Title: Rattus norvegicus Dap3 Small ribosomal subunit protein mS29 [F7EZZ0]

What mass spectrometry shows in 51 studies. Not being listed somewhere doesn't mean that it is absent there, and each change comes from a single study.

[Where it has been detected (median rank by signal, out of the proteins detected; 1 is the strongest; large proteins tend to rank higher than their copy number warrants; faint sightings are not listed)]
primitive heart tube  no. 1400 of 7100 (1 study)
left ventricle  no. 1200 of 5400 (1 study)
atrial cardiomyocytes  no. 1200 of 4400 (1 study)
right ventricle  no. 1500 of 5300 (1 study)
heart primordium  no. 1700 of 7200 (1 study)
RCS cells  no. 1300 of 3400 (1 study)
heart  no. 1600 of 4500 (6 studies, 780 to 2100)
heart left ventricle  no. 1400 of 3300 (4 studies, 610 to 2300)
cardiomyocytes  no. 1500 of 4000 (3 studies, 1200 to 1900)
right atrium  no. 1800 of 5700 (1 study)
ovary  no. 1200 of 2400 (1 study)
left atrium  no. 1900 of 5600 (1 study)
neurointermediate lobe of pituitary  no. 2200 of 7400 (2 studies, 1500 to 2800)
INS-1E cells  no. 2600 of 10000 (1 study)
cultured neuronal cells  no. 2100 of 6300 (1 study)
cardiomyocyte-neuron co-culture  no. 1300 of 2500 (1 study)
R28 cells  no. 1800 of 4200 (1 study)
kidney  no. 2500 of 7300 (3 studies, 2300 to 2600)
INS-1 cells  no. 2100 of 5000 (1 study)
kidney tubules  no. 2300 of 5900 (1 study)
prostate  no. 1900 of 3900 (1 study)
spinal cord  no. 2500 of 6700 (2 studies, 780 to 4300)
astrocytes  no. 1900 of 3700 (1 study)
submandibular gland  no. 2200 of 4700 (1 study)
thymus  no. 2100 of 3800 (1 study)
cardiac fibroblasts  no. 1800 of 2800 (1 study)
NR8383 cells  no. 2600 of 6000 (1 study)
frontal cortex  no. 2800 of 6700 (1 study)
glomerulus  no. 2700 of 6200 (1 study)
oligodendrocyte precursor cells  no. 2100 of 3400 (1 study)
bone marrow mesenchymal stromal cells  no. 3100 of 7300 (1 study)
hippocampus  no. 3100 of 6800 (4 studies, 2600 to 3700)
cortical neurons  no. 2600 of 4700 (1 study)
nucleus accumbens  no. 3000 of 5900 (2 studies, 2800 to 3200)
liver  no. 2600 of 3900 (6 studies, 940 to 3200)
trigeminal ganglion  no. 3300 of 4800 (1 study)
testis  no. 3600 of 5600 (1 study)

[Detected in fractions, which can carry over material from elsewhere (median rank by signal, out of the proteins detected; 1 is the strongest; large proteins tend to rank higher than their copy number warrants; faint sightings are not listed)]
INS-1E cells, membranes  no. 1200 of 9300 (1 study)
INS-1E cells, nucleus  no. 2100 of 9300 (1 study)

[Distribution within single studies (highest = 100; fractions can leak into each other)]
left ventricle 100, right ventricle 69, left atrium 48, right atrium 48
fractions of INS-1E cells: membranes 100, nucleus 59, whole 39

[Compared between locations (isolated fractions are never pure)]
cardiac fibroblasts vs cardiomyocytes [Rattus norvegicus]: 2× lower (n=3)
membrane fraction vs total lysate [Rattus norvegicus INS-1E cells]: 2.1× higher (n=3)
left atrium vs left ventricle [heart tissue of rats]: 2.1× lower (n=3)
lung vs kidney [Rattus norvegicus]: 4.8× lower (n=4)
testis vs kidney [Rattus norvegicus]: 1.7× lower (n=4)